== CRIP2 (Cysteine-rich protein 2), Bos taurus ==

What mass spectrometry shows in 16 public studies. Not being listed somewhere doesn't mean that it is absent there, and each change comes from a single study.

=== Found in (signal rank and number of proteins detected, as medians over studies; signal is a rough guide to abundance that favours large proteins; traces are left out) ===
- anterior pituitary  rank 300 of 3800 (1 study)
- testis  rank 900 of 4400 (1 study)
- submandibular gland  rank 780 of 3100 (1 study)
- corpus luteum  rank 610 of 1700 (1 study)
- myoblasts  rank 1100 of 4800 (1 study)
- granulosa cells  rank 1000 of 4100 (1 study)
- rumen epithelium  rank 1100 of 3000 (1 study)
- endometrial epithelial cells  rank 890 of 1700 (1 study)
- cerebral cortex  rank 820 of 1200 (1 study)
- kidney  rank 2100 of 5200 (1 study)
- arcuate nucleus  rank 2400 of 4300 (1 study)

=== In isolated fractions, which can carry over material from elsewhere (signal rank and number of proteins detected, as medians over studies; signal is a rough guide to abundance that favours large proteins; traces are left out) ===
- heart, mitochondria  rank 230 of 3500 (1 study)
- blood serum, filter-retained particles  rank 140 of 1100 (1 study)
- lens cortex, insoluble fraction  rank 180 of 1200 (1 study)
- ovarian medulla, decellularized extracellular matrix  rank 340 of 2200 (1 study)
- ovarian cortex, decellularized extracellular matrix  rank 360 of 1900 (1 study)
- oviduct, decellularized extracellular matrix  rank 420 of 2500 (1 study)
- uterine fluid, extracellular vesicles  rank 620 of 2100 (1 study)

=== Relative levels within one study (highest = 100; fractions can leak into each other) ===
- ovarian medulla decellularized extracellular matrix 100, ovarian cortex decellularized extracellular matrix 78, oviduct decellularized extracellular matrix 62, endometrium decellularized extracellular matrix 34

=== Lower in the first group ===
- corpus luteum of German Fleckvieh dairy cows | pregnancy month >7 vs month 1-2 | 1.8x (n=8)

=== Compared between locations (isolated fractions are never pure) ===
- Bos taurus decellularized extracellular matrix | endometrium vs oviduct | 1.8x lower (n=10)
- insoluble fraction of lens cortex fiber cells from bovine lenses | outer cortex region 1 vs outer cortex region 2 | 1.6x lower (n=4)